Galactosyl- and glucosylceramides in wild-type mouse brain tissue

Cortex and hippocampus from saline-perfused wild-type mice were analysed with a HILIC LC-MS/MS method that separates glucose- from galactose-linked ceramides. Glucosylceramide and glucosylsphingosine are substrates of the lysosomal enzyme glucocerebrosidase, whose deficiency is a major Parkinson's disease risk factor.

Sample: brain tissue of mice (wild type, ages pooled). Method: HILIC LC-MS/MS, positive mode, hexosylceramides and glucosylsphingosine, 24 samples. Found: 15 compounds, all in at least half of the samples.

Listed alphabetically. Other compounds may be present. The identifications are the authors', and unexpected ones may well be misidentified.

| Molecule | Seen in |
| --- | --- |
| Galactosylsphingosine | 24/24 |
| GalCer 18:1;O2/16:0 | 24/24 |
| GalCer 18:1;O2/18:0 | 24/24 |
| GalCer 18:1;O2/20:0 | 24/24 |
| GalCer 18:1;O2/22:0 | 24/24 |
| GalCer 18:1;O2/22:1 | 24/24 |
| GalCer 18:1;O2/24:0 | 24/24 |
| GalCer 18:1;O2/24:1 | 24/24 |
| GalCer 18:2;O2/18:0 | 24/24 |
| GalCer 18:2;O2/20:0 | 24/24 |
| GalCer 18:2;O2/22:0 | 24/24 |
| GlcCer 18:1;O2/18:0 | 24/24 |
| GlcCer 18:2;O2/18:0 | 24/24 |
| Glucosylsphingosine | 14/24 |
| HexCer 18:1;O2/16:0 | 19/24 |

Galactosylceramides, the main glycolipids of myelin, make up most species detected, while glucosylceramides and glucosylsphingosine are the substrates relevant to glucocerebrosidase. Galactosylsphingosine (psychosine) is also detected.